SCO0260, ABM domain-containing protein in Streptomyces coelicolor

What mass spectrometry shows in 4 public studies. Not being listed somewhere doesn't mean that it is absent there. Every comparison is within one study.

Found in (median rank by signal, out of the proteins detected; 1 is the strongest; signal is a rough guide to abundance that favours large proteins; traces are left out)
cultured cells: rank 1000 of 1900 (4 studies, 810 to 1200)

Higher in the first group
Streptomyces coelicolor colonies grown on SFM agar; strain 2H1I vs wild type: 6.1-fold (n=3)
Streptomyces coelicolor colonies grown on SFM agar; strain 8H1B vs wild type: 2.5-fold (n=3)